PRKCE, Protein kinase C epsilon type, Sus scrofa [F1S5K7]

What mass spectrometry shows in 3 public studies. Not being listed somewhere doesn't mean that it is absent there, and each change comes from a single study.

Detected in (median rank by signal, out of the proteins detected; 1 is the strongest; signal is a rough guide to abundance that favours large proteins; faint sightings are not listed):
  caudate nucleus; #790 of 5100 (1 study)
  cerebral cortex; #870 of 4600 (1 study)
  pituitary gland; #2000 of 6400 (1 study)
  granulosa cells; #2500 of 4300 (1 study)